Title: Glucosinolates in clubroot-susceptible Brassica napus roots one day after Plasmodiophora brassicae inoculation

A clubroot-susceptible doubled-haploid canola line was inoculated with Plasmodiophora brassicae pathotype 3H. Its roots were collected 24 hours later, during the earliest stage of infection, when the pathogen is entering root hairs. Glucosinolates are the characteristic sulfur-containing defence metabolites of crucifers and are often discussed in relation to clubroot. The indolic forms are of particular interest because of their link to auxin.

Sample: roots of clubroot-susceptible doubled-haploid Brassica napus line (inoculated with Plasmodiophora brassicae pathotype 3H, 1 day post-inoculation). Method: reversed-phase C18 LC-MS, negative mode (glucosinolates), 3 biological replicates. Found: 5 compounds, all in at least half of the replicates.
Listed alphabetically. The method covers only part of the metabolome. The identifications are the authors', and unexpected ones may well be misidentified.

* 4-Hydroxyglucobrassicin
* Glucobrassicin
* Gluconapin
* Gluconasturtiin
* Neoglucobrassicin

The glucosinolates listed are one aliphatic, three indolic and one aromatic. Because the list is not ranked, it does not show their relative amounts.